# Cofilin-1 (cfl1), Xenopus tropicalis

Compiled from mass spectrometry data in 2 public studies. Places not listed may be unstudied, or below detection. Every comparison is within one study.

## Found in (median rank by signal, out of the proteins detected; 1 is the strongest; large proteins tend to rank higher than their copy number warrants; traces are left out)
- embryo  no. 98 of 1900 (1 study)
- back skin  no. 710 of 2100 (1 study)
- toe tip  no. 870 of 2300 (1 study)
- toe tip with claw  no. 920 of 2100 (1 study)